== Plasmodium berghei PBANKA_1354500 60S ribosomal protein L18-2, putative ==

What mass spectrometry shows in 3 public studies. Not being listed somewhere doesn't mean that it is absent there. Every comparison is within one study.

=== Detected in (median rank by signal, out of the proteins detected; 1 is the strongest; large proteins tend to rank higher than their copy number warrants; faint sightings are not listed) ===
- zygotes; #280 of 1200 (1 study)
- schizonts; #520 of 1800 (1 study)

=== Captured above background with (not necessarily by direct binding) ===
- mCherry-PP1c pull-down vs wild-type control pull-down [anti-RFP pull-downs from Plasmodium berghei ANKA schizonts]: 7.4x (n=5)